**Drosophila melanogaster Fas3 (Fasciclin-3)**

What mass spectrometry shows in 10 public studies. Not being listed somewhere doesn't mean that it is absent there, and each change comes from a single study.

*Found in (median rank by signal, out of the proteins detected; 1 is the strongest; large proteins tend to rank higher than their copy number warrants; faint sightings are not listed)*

• trachea — #300 of 700 (1 study)
• head — #870 of 5300 (3 studies, 840 to 1200)
• male accessory gland — #490 of 1500 (1 study)
• prepupa — #1100 of 6900 (1 study)
• whole body — #1000 of 4300 (2 studies, 830 to 1200)
• larva — #1300 of 5100 (2 studies, 1100 to 1500)
• female reproductive tract — #770 of 1700 (1 study)
• testis — #3200 of 5700 (1 study)

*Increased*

• POLγ exonuclease-deficient mtDNA mutator vs tamas wild-type control — fat body of third instar Drosophila melanogaster larvae — 2.5× (n=4)
• salm knockdown vs wild type — indirect flight muscles of adult Drosophila melanogaster — 1.7× (n=2)